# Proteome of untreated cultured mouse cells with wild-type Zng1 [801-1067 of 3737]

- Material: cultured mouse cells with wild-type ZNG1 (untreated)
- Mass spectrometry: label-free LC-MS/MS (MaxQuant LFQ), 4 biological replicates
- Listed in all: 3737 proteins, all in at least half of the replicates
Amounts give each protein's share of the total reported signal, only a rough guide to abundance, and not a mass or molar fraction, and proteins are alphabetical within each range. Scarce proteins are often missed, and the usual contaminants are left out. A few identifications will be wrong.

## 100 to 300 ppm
- RIKEN cDNA 2200002D01 gene (2200002D01Rik)
- Acetoacetyl-CoA synthetase (Aacs)
- ATP-binding cassette sub-family C member 4 (Abcc4)
- Acetyl-CoA carboxylase 1 (Acaca)
- Short-chain specific acyl-CoA dehydrogenase, mitochondrial (Acads)
- Very long-chain specific acyl-CoA dehydrogenase, mitochondrial (Acadvl)
- Acyl-coenzyme A thioesterase 9, mitochondrial (Acot9/Acot10)
- Actin-related protein 2 (Actr2)
- Adenosine deaminase (Ada)
- All-trans-retinol dehydrogenase [NAD(+)] ADH7 (Adh7)
- Proteasomal ubiquitin receptor ADRM1 (Adrm1)
- Apoptosis-inducing factor 1, mitochondrial (Aifm1)
- Anillin (Anln)
- Annexin A6 (Anxa6)
- Annexin A7 (Anxa7)
- Annexin A8 (Anxa8)
- AP-1 complex subunit beta-1 (Ap1b1)
- AP-2 complex subunit mu (Ap2m1)
- ADP-ribosylation factor-like protein 8B (Arl8b)
- Actin-related protein 2/3 complex subunit 1B (Arpc1b)
- Asparagine synthetase [glutamine-hydrolyzing] (Asns)
- Aspartoacylase (Aspa)
- V-type proton ATPase 16 kDa proteolipid subunit c (Atp6v0c)
- V-type proton ATPase subunit B, brain isoform (Atp6v1b2)
- Large proline-rich protein BAG6 (Bag6)
- Barrier-to-autointegration factor (Banf1)
- BRCA2 and CDKN1A-interacting protein (Bccip)
- Bcl-2-associated transcription factor 1 (Bclaf1)
- B-cell linker protein (Blnk)
- 3'(2'),5'-bisphosphate nucleotidase 1 (Bpnt1)
- Mitotic checkpoint protein BUB3 (Bub3)
- eIF5-mimic protein 1 (Bzw2)
- Complement C3 (C3)
- Caldesmon 1 (Cald1)
- Calpain small subunit 1 (Capns1)
- Cysteine--tRNA ligase, cytoplasmic (Cars1)
- Carbonyl reductase [NADPH] 1 (Cbr1)
- Chromobox protein homolog 1 (Cbx1)
- PAT complex subunit CCDC47 (Ccdc47)
- CD63 antigen (Cd63)
- CD9 antigen (Cd9)
- Cell division cycle 5-like protein (Cdc5l)
- Cofilin-2 (Cfl2)
- Chromodomain-helicase-DNA-binding protein 4 (Chd4)
- Anamorsin (Ciapin1)
- Clathrin light chain A (Clta)
- Coatomer subunit gamma-1 (Copg1)
- COP9 signalosome complex subunit 2 (Cops2)
- COP9 signalosome complex subunit 4 (Cops4)
- Cytochrome c oxidase subunit 6C (Cox6c)
- Cleavage and polyadenylation specificity factor subunit 6 (Cpsf6)
- Adapter molecule crk (Crk)
- Crooked neck-like protein 1 (Crnkl1)
- Cold shock domain-containing protein E1 (Csde1)
- Cathepsin B (Ctsb)
- Procathepsin L (Ctsl)
- Homeobox protein cut-like 1 (Cux1)
- Cytochrome b5 (Cyb5a)
- m7GpppX diphosphatase (Dcps)
- Probable ATP-dependent RNA helicase DDX17 (Ddx17)
- ATP-dependent RNA helicase DDX39A (Ddx39a)
- ATP-dependent RNA helicase DDX42 (Ddx42)
- Probable ATP-dependent RNA helicase DDX52 (Ddx52)
- Probable ATP-dependent RNA helicase DDX6 (Ddx6)
- Protein DEK (Dek)
- Delta(24)-sterol reductase (Dhcr24)
- H/ACA ribonucleoprotein complex subunit DKC1 (Dkc1)
- Dihydrolipoyllysine-residue succinyltransferase component of 2-oxoglutarate dehydrogenase complex, mitochondrial (Dlst)
- DnaJ homolog subfamily A member 2 (Dnaja2)
- DnaJ homolog subfamily C member 7 (Dnajc7)
- Dynamin-2 (Dnm2)
- Developmentally-regulated GTP-binding protein 2 (Drg2)
- Dual specificity protein phosphatase 3 (Dusp3)
- Cytoplasmic dynein 1 intermediate chain 2 (Dync1i2)
- Cytoplasmic dynein 1 light intermediate chain 1 (Dync1li1)
- Dynein light chain Tctex-type 1 (Dynlt1)
- Enoyl-CoA hydratase, mitochondrial (Echs1)
- Enoyl-CoA delta isomerase 1, mitochondrial (Eci1)
- Eukaryotic translation initiation factor 1A, X-chromosomal (Eif1ax)
- Eukaryotic translation initiation factor 2A (Eif2a)
- Translation initiation factor eIF2B subunit beta (Eif2b2)
- Zinc phosphodiesterase ELAC protein 2 (Elac2)
- Endoplasmic reticulum resident protein 29 (Erp29)
- Endoplasmic reticulum resident protein 44 (Erp44)
- Persulfide dioxygenase ETHE1, mitochondrial (Ethe1)
- Acyl-CoA 6-desaturase (Fads2)
- Phenylalanine--tRNA ligase beta subunit (Farsb)
- rRNA 2'-O-methyltransferase fibrillarin (Fbl)
- Peptidyl-prolyl cis-trans isomerase FKBP3 (Fkbp3)
- Ferritin heavy chain (Fth1)
- Far upstream element-binding protein 1 (Fubp1)
- Far upstream element (FUSE) binding protein 3 (Fubp3)
- Galactokinase (Galk1)
- H/ACA ribonucleoprotein complex subunit 1 (Gar1)
- Golgi to ER traffic protein 4 homolog (Get4)
- Glutamine--fructose-6-phosphate aminotransferase [isomerizing] 1 (Gfpt1)
- Glutaminase kidney isoform, mitochondrial (Gls)
- Glia maturation factor beta (Gmfb)
- GMP reductase 1 (Gmpr)
- Guanine nucleotide-binding protein-like 3 (Gnl3)
- Aspartate aminotransferase, cytoplasmic (Got1)
- GrpE protein homolog 1, mitochondrial (Grpel1)
- Glutathione S-transferase A1 (Gsta1/Gsta2)
- Histone H2A.V (H2az2/H2az1)
- GDH/6PGL endoplasmic bifunctional protein (H6pd)
- Hydroxyacyl-coenzyme A dehydrogenase, mitochondrial (Hadh)
- Histone acetyltransferase type B catalytic subunit (Hat1)
- Histone deacetylase 1 (Hdac1)
- Hexokinase-1 (Hk1)
- High mobility group protein B3 (Hmgb3)
- Heme oxygenase 1 (Hmox1)
- Heterogeneous nuclear ribonucleoprotein H2 (Hnrnph2)
- Heterogeneous nuclear ribonucleoprotein L-like (Hnrnpll)
- Heterogeneous nuclear ribonucleoprotein U-like protein 2 (Hnrnpul2)
- E3 ubiquitin-protein ligase HUWE1 (Huwe1)
- Insulin-degrading enzyme (Ide)
- Isocitrate dehydrogenase [NADP] cytoplasmic (Idh1)
- Isocitrate dehydrogenase [NAD] subunit gamma 1, mitochondrial (Idh3g)
- Interleukin enhancer-binding factor 2 (Ilf2)
- MICOS complex subunit Mic60 (Immt)
- Inositol monophosphatase 1 (Impa1)
- Inosine-5'-monophosphate dehydrogenase 1 (Impdh1)
- Importin-9 (Ipo9)
- Inosine triphosphate pyrophosphatase (Itpa)
- Jupiter microtubule associated homolog 2 (Jpt2)
- Keratin, type I cytoskeletal 20 (Krt20)
- La-related protein 4 (Larp4)
- Low-density lipoprotein receptor (Ldlr)
- DNA ligase 1 (Lig1)
- Protein ERGIC-53 (Lman1)
- Lon protease homolog, mitochondrial (Lonp1)
- Leucine-rich repeat flightless-interacting protein 1 (Lrrfip1)
- U6 snRNA-associated Sm-like protein LSm8 (Lsm8)
- Lanosterol synthase (Lss)
- Leukotriene A-4 hydrolase (Lta4h)
- Luc7-like protein 3 (Luc7l3)
- Acyl-protein thioesterase 1 (Lypla1)
- Acyl-protein thioesterase 2 (Lypla2)
- Protein mago nashi homolog (Magoh/Magohb)
- Protein MAL2 (Mal2)
- Microtubule-associated protein 4 (Map4)
- DNA replication licensing factor MCM6 (Mcm6)
- NAD-dependent malic enzyme, mitochondrial (Me2)
- Methionine aminopeptidase 1 (Metap1)
- Proliferation marker protein Ki-67 (Mki67)
- MOB kinase activator 1A (Mob1a)
- Maestro heat-like repeat-containing protein family member 1 (Mroh1)
- Large ribosomal subunit protein uL10m (Mrpl10)
- Methylsterol monooxygenase 1 (Msmo1)
- Metastasis-associated protein MTA2 (Mta2)
- Myotrophin (Mtpn)
- Myelin expression factor 2 (Myef2)
- Myosin-10 (Myh10)
- Unconventional myosin-Ic (Myo1c)
- N-alpha-acetyltransferase 10 (Naa10)
- N-alpha-acetyltransferase 50 (Naa50)
- Nicotinamide phosphoribosyltransferase (Nampt)
- NADH dehydrogenase [ubiquinone] 1 alpha subcomplex subunit 9, mitochondrial (Ndufa9)
- NADH-ubiquinone oxidoreductase 75 kDa subunit, mitochondrial (Ndufs1)
- NADH dehydrogenase [ubiquinone] flavoprotein 1, mitochondrial (Ndufv1)
- Protein NipSnap homolog 1 (Nipsnap1)
- 28S rRNA (cytosine-C(5))-methyltransferase (Nop2)
- Nucleolar protein 56 (Nop56)
- Nucleolar protein 58 (Nop58)
- NPC intracellular cholesterol transporter 2 (Npc2)
- Nuclear protein localization protein 4 homolog (Nploc4)
- 5'(3')-deoxyribonucleotidase, cytosolic type (Nt5c)
- NudC domain-containing protein 3 (Nudcd3)
- Cleavage and polyadenylation specificity factor subunit 5 (Nudt21)
- Nuclear pore complex protein Nup133 (Nup133)
- Nuclear pore complex protein Nup155 (Nup155)
- Nucleoporin 205 (Nup205)
- Oligosaccharyltransferase complex subunit OSTC (Ostc)
- Polyadenylate-binding protein (Pabpc4)
- Polyadenylate-binding protein 2 (Pabpn1)
- Platelet-activating factor acetylhydrolase IB subunit beta (Pafah1b1)
- Serine/threonine-protein kinase PAK 2 (Pak2)
- Lymphokine-activated killer T-cell-originated protein kinase (Pbk)
- Programmed cell death protein 6 (Pdcd6)
- Phosphoglucomutase-1 (Pgm1)
- Phosphatidylinositol transfer protein alpha isoform (Pitpna)
- Phosphatidylinositol transfer protein beta isoform (Pitpnb)
- Placenta-specific gene 8 protein (Plac8)
- Perilipin-3 (Plin3)
- Protein phosphatase 1G (Ppm1g)
- Serine/threonine-protein phosphatase 4 regulatory subunit 3A (Ppp4r3a)
- Protein kinase C iota type (Prkci)
- Glucosidase 2 subunit beta (Prkcsh)
- Ribose-phosphate pyrophosphokinase 2 (Prps2)
- Phosphoribosyl pyrophosphate synthase-associated protein 1 (Prpsap1)
- Protein PRRC2C (Prrc2c)
- 26S proteasome non-ATPase regulatory subunit 5 (Psmd5)
- 26S proteasome non-ATPase regulatory subunit 8 (Psmd8)
- Pyrroline-5-carboxylate reductase 3 (Pycr3)
- Ras-related protein Rab-10 (Rab10)
- Ras-related protein Rab-2A (Rab2a)
- Serine hydrolase RBBP9 (Rbbp9)
- RNA-binding protein 47 (Rbm47)
- Retinol dehydrogenase 11 (Rdh11)
- Radixin (Rdx)
- Replication factor C subunit 4 (Rfc4)
- Replication protein A 32 kDa subunit (Rpa2)
- Ras-related protein R-Ras2 (Rras2)
- Ribonucleoside-diphosphate reductase large subunit (Rrm1)
- Ribosomal L1 domain-containing protein 1 (Rsl1d1)
- RNA transcription, translation and transport factor protein (RTRAF)
- Scaffold attachment factor B1 (Safb)
- Deoxynucleoside triphosphate triphosphohydrolase SAMHD1 (Samhd1)
- SAP domain-containing ribonucleoprotein (Sarnp)
- Scinderin (Scin)
- Sterol carrier protein 2 (Scp2)
- Retinoid-inducible serine carboxypeptidase (Scpep1)
- Protein transport protein Sec61 subunit alpha isoform 1 (Sec61a1)
- Nucleoporin SEH1 (Seh1l)
- Splicing factor 3A subunit 3 (Sf3a3)
- Splicing factor 3B subunit 3 (Sf3b3)
- Swi5-dependent recombination DNA repair protein 1 homolog (Sfr1)
- Mitochondrial dicarboxylate carrier (Slc25a10)
- Electrogenic aspartate/glutamate antiporter SLC25A13, mitochondrial (Slc25a13)
- Mitochondrial adenyl nucleotide antiporter SLC25A24 (Slc25a24)
- Amino acid transporter heavy chain SLC3A2 (Slc3a2)
- Structural maintenance of chromosomes protein 1A (Smc1a)
- Structural maintenance of chromosomes protein 2 (Smc2)
- Structural maintenance of chromosomes flexible hinge domain-containing protein 1 (Smchd1)
- U1 small nuclear ribonucleoprotein A (Snrpa)
- U2 small nuclear ribonucleoprotein A' (Snrpa1)
- NHP2-like protein 1 (Snu13)
- Sorting nexin-2 (Snx2)
- Sorting nexin-5 (Snx5)
- Sequestosome-1 (Sqstm1)
- Signal recognition particle subunit SRP68 (Srp68)
- Signal recognition particle receptor subunit beta (Srprb)
- Serine/arginine repetitive matrix protein 2 (Srrm2)
- Serrate RNA effector molecule homolog (Srrt)
- Serine/arginine-rich splicing factor 6 (Srsf6)
- Translocon-associated protein subunit delta (Ssr4)
- Protein SGT1 homolog (Sugt1)
- FACT complex subunit SPT16 (Supt16h)
- ATP-dependent RNA helicase SUPV3L1, mitochondrial (Supv3l1)
- Tax1-binding protein 3 (Tax1bp3)
- Tubulin-specific chaperone A (Tbca)
- FAST kinase domain-containing protein 4 (Tbrg4)
- Transcription elongation factor A protein 1 (Tcea1)
- Very-long-chain enoyl-CoA reductase (Tecr)
- Thimet oligopeptidase (Thop1)
- Thyroid hormone receptor-associated protein 3 (Thrap3)
- Tight junction protein 2 (Tjp2)
- Calcium load-activated calcium channel (Tmco1)
- Transmembrane emp24 domain-containing protein 9 (Tmed9)
- DNA topoisomerase 1 (Top1)
- Tripeptidyl-peptidase 2 (Tpp2)
- Elongation factor Ts, mitochondrial (Tsfm)
- Translin (Tsn)
- Tubulin--tyrosine ligase-like protein 12 (Ttll12)
- UDP-N-acetylhexosamine pyrophosphorylase-like protein 1 (Uap1l1)
- Ubiquitin-like modifier-activating enzyme 6 (Uba6)
- Ubiquitin-associated protein 2-like (Ubap2l)
- Ubiquitin-conjugating enzyme E2 K (Ube2k)
- NEDD8-conjugating enzyme Ubc12 (Ube2m)
- Ubiquilin-1 (Ubqln1)
- UTP--glucose-1-phosphate uridylyltransferase (Ugp2)
- Cytochrome b-c1 complex subunit Rieske, mitochondrial (Uqcrfs1)
- Ubiquitin carboxyl-terminal hydrolase 4 (Usp4)
- Ubiquitin carboxyl-terminal hydrolase 9X (Usp9x)
- Vesicle-associated membrane protein-associated protein B (Vapb)
- Methylosome protein WDR77 (Wdr77)
- Zinc finger protein 638 (Znf638)